## LOC_Os03g08440 40S ribosomal protein SA in Oryza sativa [Q10QU9]

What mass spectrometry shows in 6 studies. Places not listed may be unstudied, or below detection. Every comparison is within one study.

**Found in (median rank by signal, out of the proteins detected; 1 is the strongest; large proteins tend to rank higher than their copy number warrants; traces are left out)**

- shoot (Oryza sativa with Rhizoctonia solani): no. 190 of 4300 (1 study)
- shoot: no. 190 of 4300 (1 study)
- leaf: no. 220 of 1300 (3 studies, 150 to 620)
- leaf (Oryza sativa with Schizotetranychus oryzae): no. 150 of 510 (1 study)
- anther: no. 640 of 1700 (1 study)

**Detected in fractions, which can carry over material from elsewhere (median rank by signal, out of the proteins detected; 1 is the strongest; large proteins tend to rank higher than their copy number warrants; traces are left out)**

- shoot, extracellular vesicles: no. 220 of 3900 (1 study)
- shoot, extracellular vesicles (Oryza sativa with Rhizoctonia solani): no. 240 of 3300 (1 study)
- leaf sheath, plasma membrane: no. 320 of 1900 (1 study)
- etiolated seedling, plasma membrane: no. 330 of 1500 (1 study)